== NF-kappa-B essential modulator (Ikbkg), Mus musculus ==

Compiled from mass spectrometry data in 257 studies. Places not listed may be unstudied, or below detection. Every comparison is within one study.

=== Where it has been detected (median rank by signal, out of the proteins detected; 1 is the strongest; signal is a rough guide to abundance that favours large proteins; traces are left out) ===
Hepa 1-6 cells: rank 1200 of 7800 (1 study)
reticulocytes: rank 960 of 2700 (1 study)
mast cells: rank 1800 of 6600 (1 study)
induced regulatory T cells: rank 1400 of 3800 (1 study)
primary neurons: rank 2200 of 9200 (1 study)
blood basophils: rank 1400 of 3700 (1 study)
renal proximal tubule cells: rank 1100 of 2000 (1 study)
peritoneal exudate cells: rank 1700 of 4700 (1 study)
activated CD4+ T cells: rank 1700 of 4600 (2 studies, 1300 to 2100)
peritoneal macrophages: rank 2100 of 6800 (1 study)
spleen T cells: rank 1500 of 3300 (1 study)
tendon: rank 1300 of 2300 (1 study)
peritoneal mast cells: rank 1900 of 4700 (1 study)
podocytes: rank 2500 of 7400 (1 study)
lung adenocarcinoma cells: rank 2200 of 5500 (1 study)
CD4+ T cells: rank 2500 of 7100 (6 studies, 1600 to 4600)
naive CD4+ T cells: rank 1900 of 4200 (2 studies, 1300 to 2600)
cultured microglia: rank 2600 of 7000 (1 study)
Th2 cells: rank 2700 of 7200 (1 study)
alveolar macrophages: rank 2000 of 4000 (1 study)
macrophages: rank 2400 of 5500 (2 studies, 2100 to 2600)
gonadal adipose tissue: rank 2600 of 6400 (1 study)
osteoclasts: rank 1900 of 3400 (1 study)
NCU10K cells: rank 2000 of 3600 (1 study)
splenic red pulp macrophages: rank 2600 of 6400 (1 study)
colon epithelial cells: rank 2700 of 6800 (3 studies, 2500 to 5400)
AML12 cells: rank 2100 of 4100 (3 studies, 2000 to 2700)
CD8+ T cells: rank 2700 of 6700 (12 studies, middle half 2400 to 3200)
spleen B cells: rank 2600 of 5900 (2 studies, 2500 to 2600)
E0771 cells: rank 2600 of 6000 (1 study)
small cell lung cancer cells: rank 2600 of 5700 (1 study)
bEnd.3 cells: rank 2500 of 5300 (2 studies, 2300 to 2600)
bone marrow-derived macrophages: rank 2700 of 6200 (8 studies, middle half 2500 to 3000)
mammary tumor cells: rank 1800 of 2700 (1 study)
embryo head: rank 3000 of 7400 (1 study)
lymph node T cells: rank 2900 of 7000 (1 study)
large intestine: rank 3000 of 7300 (1 study)
MutuDC cells: rank 2800 of 6400 (1 study)
fibroblasts: rank 3100 of 7900 (1 study)
activated splenocytes: rank 2500 of 5000 (1 study)
Hoxb8-derived macrophages: rank 2300 of 4300 (1 study)
calvarial osteoblasts: rank 2500 of 4800 (1 study)
Th17 cells: rank 2800 of 6000 (1 study)
hematopoietic progenitor cells: rank 2900 of 6600 (1 study)
B16-F10 cells: rank 3100 of 7400 (1 study)
epididymal white adipose tissue: rank 2700 of 5500 (4 studies, 2300 to 3100)
embryonic fibroblasts: rank 3000 of 6900 (12 studies, middle half 2800 to 3900)
bone marrow: rank 3200 of 7600 (2 studies, 2100 to 4300)
AML cells: rank 2700 of 5600 (1 study)
subcutaneous white adipose tissue: rank 3100 of 7100 (2 studies, 2600 to 3600)
primary hepatocytes: rank 2600 of 4900 (2 studies, 1800 to 3400)
lung tumor: rank 2800 of 5500 (1 study)
cancer-associated fibroblasts: rank 2800 of 5500 (1 study)
naive CD8+ T cells: rank 2600 of 4700 (2 studies, 2400 to 2700)
brain endothelial cells: rank 2800 of 5500 (1 study)
Ba/F3 cells: rank 2700 of 5300 (2 studies)
astrocytes: rank 3000 of 6400 (2 studies, 2200 to 3800)
Hoxb8-derived neutrophils: rank 2300 of 3900 (1 study)
MH22a cells: rank 3000 of 6300 (1 study)
BV-2 cells: rank 3400 of 8100 (1 study)
diaphragm: rank 3000 of 6100 (1 study)
marginal zone B cells: rank 2700 of 4900 (1 study)
splenic marginal zone B cells: rank 2700 of 4900 (1 study)
B cells: rank 3200 of 6800 (2 studies, 2300 to 4100)
blood progenitor cells: rank 3500 of 8300 (1 study)
sciatic nerve: rank 3200 of 6700 (4 studies, 2000 to 4500)
activated B cells: rank 3400 of 7800 (2 studies, 3100 to 3800)
retina: rank 3200 of 6800 (2 studies, 2900 to 3500)
cardiac outflow tract: rank 3100 of 6200 (1 study)
pancreatic cancer organoids: rank 2800 of 5100 (1 study)
skeletal muscle: rank 2400 of 3600 (1 study)
T cells: rank 3100 of 6100 (3 studies, 1800 to 3500)
gonadal white adipocytes: rank 3500 of 7600 (1 study)
reprogrammed hepatocytes: rank 2500 of 3800 (1 study)
primary myoblasts: rank 3100 of 6000 (1 study)
C2C12 myotubes: rank 2400 of 3600 (1 study)
muscle-tendon junction: rank 2400 of 3400 (1 study)
cytotoxic T cells: rank 3300 of 6600 (5 studies, 3200 to 3400)
hepatocytes: rank 3100 of 5900 (2 studies, 980 to 5200)
γδT17 cells: rank 3200 of 6100 (1 study)
RAW264.7 cells: rank 3000 of 5500 (2 studies, 2600 to 3400)
cerebral cortex: rank 3300 of 6800 (3 studies, 3100 to 4300)
liver-recruited macrophages: rank 2800 of 4600 (1 study)
pancreatic islets: rank 3800 of 8400 (3 studies, 2900 to 4600)
immortalized bone marrow-derived macrophages: rank 2900 of 5100 (3 studies, 2600 to 3300)
glomeruli: rank 4100 of 9700 (1 study)
B16 cells: rank 3100 of 5600 (1 study)
spinal cord stem cell cultures: rank 3700 of 7700 (1 study)
spleen: rank 3500 of 7000 (10 studies, middle half 2500 to 4200)
pericytes: rank 3000 of 5000 (1 study)
intestine: rank 3700 of 7800 (2 studies, 3000 to 4400)
microglia: rank 3400 of 6300 (5 studies, 2000 to 4100)
LLC cells: rank 3200 of 5500 (1 study)
liver: rank 3400 of 6400 (26 studies, middle half 3000 to 3900)
NIH-3T3 cells: rank 3300 of 5800 (4 studies, 2900 to 3600)
hippocampal neurons: rank 3900 of 8000 (1 study)
hippocampus: rank 3600 of 7000 (6 studies, 2000 to 4700)
LM3 cells: rank 3300 of 5800 (1 study)
left atrium: rank 3200 of 5500 (1 study)
lung fibroblasts: rank 3700 of 7100 (1 study)
neural progenitor cells: rank 3500 of 6300 (1 study)
pancreatic cancer cells: rank 3700 of 7100 (1 study)
C2C12 cells: rank 3500 of 6100 (2 studies, 2300 to 4600)
ML-1 cells: rank 3700 of 7000 (1 study)
heart left ventricle: rank 2900 of 4200 (1 study)
thymus: rank 3400 of 5800 (2 studies, 1900 to 4900)
spinal cord neural stem cells: rank 3300 of 5400 (1 study)
thalamus: rank 4300 of 8800 (1 study)
brain: rank 3900 of 7400 (11 studies, middle half 3300 to 4400)
skin fibroblasts: rank 3400 of 5400 (1 study)
glomerulus: rank 3900 of 7400 (2 studies, 2500 to 5400)
spermatogonia: rank 3900 of 7300 (1 study)
liver sinusoidal endothelial cells: rank 3700 of 6500 (1 study)
kidney: rank 4100 of 7700 (6 studies, 2400 to 5400)
MIN6 cells: rank 4300 of 8300 (1 study)
prefrontal cortex: rank 3700 of 6200 (1 study)
pancreas: rank 4200 of 7900 (1 study)
lung: rank 3900 of 7000 (9 studies, middle half 3300 to 4800)
somites: rank 4100 of 7500 (1 study)
forearm bone: rank 3800 of 6400 (1 study)
iKras PDAC cells: rank 3400 of 5100 (1 study)
heart: rank 3500 of 5500 (7 studies, 2500 to 5000)
left ventricle: rank 3500 of 5200 (2 studies, 3300 to 3600)
right ventricle: rank 3400 of 5100 (1 study)
hepatoma cells: rank 4400 of 8600 (1 study)
pelvis: rank 3800 of 6100 (1 study)
cortical neurons: rank 4000 of 7000 (2 studies, 2900 to 5200)
subcutaneous adipose tissue: rank 4500 of 8700 (1 study)
right atrium: rank 3600 of 5500 (1 study)
muscle stem cells: rank 4000 of 6900 (1 study)
kidney glomerulus: rank 4600 of 8800 (1 study)
neuroblastoma tumor: rank 4400 of 8200 (2 studies, 3000 to 5800)
visceral adipose tissue: rank 4600 of 8700 (1 study)
paw skin: rank 4200 of 6900 (2 studies, 4000 to 4300)
cerebellum: rank 4000 of 6500 (2 studies, 3300 to 4800)
posterior presomitic mesoderm: rank 4300 of 7400 (1 study)
IMG microglial cells: rank 4600 of 8100 (1 study)
brown adipose tissue: rank 4000 of 6000 (4 studies, 3500 to 5000)
femur: rank 4000 of 6200 (1 study)
striatum: rank 4600 of 7800 (3 studies, 4300 to 4700)
preosteoclasts: rank 3900 of 5600 (1 study)
J774A.1 cells: rank 4100 of 5900 (1 study)
anterior presomitic mesoderm: rank 4600 of 7500 (1 study)
stomach: rank 4700 of 7700 (3 studies, 3400 to 5600)
adipose tissue: rank 4400 of 6500 (1 study)
dorsal root ganglion: rank 5300 of 8800 (2 studies, 4600 to 6100)
embryonic stem cells: rank 5000 of 7700 (2 studies, 4700 to 5300)
small intestine: rank 4700 of 6900 (1 study)
ovary: rank 5300 of 7900 (1 study)
spinal cord macrophages: rank 5500 of 8400 (1 study)

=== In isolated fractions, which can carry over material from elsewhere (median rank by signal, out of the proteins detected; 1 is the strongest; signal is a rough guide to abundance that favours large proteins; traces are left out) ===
brain endothelial cells, extracellular vesicles: rank 1200 of 4900 (1 study)
bone marrow, cytoplasm: rank 1900 of 7300 (1 study)

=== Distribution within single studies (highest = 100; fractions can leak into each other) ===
cultured microglia 100, BV-2 cells 59, microglia 31
sciatic nerve 100, paw skin 62, dorsal root ganglion 50, dorsal spinal cord 31

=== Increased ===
cultured mouse cells with wild-type ZNG1; Beng50 vs untreated, wild-type cells: 2.2× (n=4)
neutrophils differentiated from mouse Hoxb8 cells for 4 days vs mouse Hoxb8 cell-derived progenitors, before differentiation; day 4 neutrophils vs day 0 progenitors, control cells: 1.9× (n=3)
inguinal white adipose tissue of adult male C57BL/6J mice; high-fat diet-induced obesity vs chow-fed control: 2.1× (n=5)
mini-gut organoids grown from mouse Lgr5+ intestinal stem cells in Matrigel; differentiated enterocyte-like state (Wnt inhibition with IWP-2) vs crypt-like state (Wnt stimulation with CHIR99021): 1.5× (n=3)
mini-gut organoids grown in Matrigel from mouse Lgr5+ intestinal stem cells; differentiated (Wnt inhibition, IWP-2) vs crypt-like (Wnt stimulation, CHIR99021): 1.6× (n=3)
mouse kidney medullary (KM) cells; ethanol vs untreated, in wild-type cells: 3.6× (n=3)
liver of mice; liver-specific Lonp1 knockout vs wild type: 2× (n=3)
cytoplasmic fraction of livers from 3-month-old C57BL/6 mice; hepatocyte-specific Atg7 knockout vs control: 4.2×
cytoplasmic fraction of livers from 3-month-old C57BL/6 mice; hepatocyte Atg7 knockout with p62 S351A vs control: 2.9×
mouse MH22a hepatoma cells; tirapazamine-resistant subline (kept in 5 µM tirapazamine) vs parental line: 1.5× (n=3)
sorted male germ cells from mouse testis; round spermatids vs late diplotene spermatocytes: 2.5× (n=3)

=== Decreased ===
membrane fraction of bone marrow cells from INR leukemic mice co-cultured with bone marrow endothelial cells; Compound 27 Elovl1 inhibitor (7 days) vs vehicle: 2.2× (n=3)
CD8+ T cells from wild-type mice; CD3/CD28 stimulation for 48 h vs not stimulated, Foxk1 knockout: 2× (n=4)
EpCAM+ colonic epithelial cells sorted from distal colon of C57BL/6 mice; wild-type C. rodentium-attached cells (6 dpi) vs uninfected: 2.2× (n=3)
EpCAM+ colonic epithelial cells sorted from distal colon of C57BL/6 mice; CRM12 C. rodentium-attached cells (6 dpi) vs uninfected: 2× (n=3)
cultured mouse cells with mutant ZNG1 vs cultured mouse cells with wild-type ZNG1; ZNG1 mutant vs wild type, both with Beng50: 1.8× (n=4)
cytoplasmic fraction of livers from 3-month-old C57BL/6 mice; p62 T352A knock-in vs p62 wild type, both with hepatocyte Atg7 knockout: 3.1×
oocytes isolated from mouse ovaries; postnatal day 15 vs day 10: 1.8× (n=6)
primary hepatocytes isolated from liver of adult male C57BL/6NTac mice and 2D-cultured vs liver of adult male C57BL/6NTac mice; 24 h 2D culture of primary hepatocytes vs whole liver: 2.7× (n=8)

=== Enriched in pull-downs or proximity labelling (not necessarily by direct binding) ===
biotinylated proteins captured from hippocampal CA1 pyramidal neurons of mice; Homer1 intrabody-TurboID vs control TurboID: 5.5× (n=4)
anti-HA lysosome immunoprecipitates from mouse Neuro-2a neuroblastoma cells; TMEM192-3xHA anti-HA LysoIP vs untagged background, cells expressing human APOE4: 9.4× (n=3)
IL-17 receptor complex pull-downs from mouse ST2 cells; IL-17 stimulation (15 min) vs post-lysis control: quantified only in IL-17 stimulated (n=5)
IL-17 receptor complex pull-downs from mouse ST2 cells; IL-17 stimulation (15 min) vs post-lysis control, TBK1/IKKε double knockout cells: quantified only in DKO stimulated (n=2)
SF-IL-17A tandem affinity pull-downs from mouse ST2 stromal cells; SF-IL-17A stimulation of cells (15 min) vs SF-IL-17A added after lysis: quantified only in IL-17A stimulated (n=13)

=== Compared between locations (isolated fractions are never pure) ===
Mus musculus; isolated brain endothelial cells vs full brain tissue: 1.6× higher (n=4)
Mus musculus nuclear extract; kidney vs liver, ZT4: 1.5× higher (n=3)

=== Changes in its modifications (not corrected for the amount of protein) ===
S380 phosphorylation (O88522): mouse 3T3-L1 adipocytes differentiated in culture; chronic insulin vs untreated, both insulin-stimulated: 2× higher (n=4)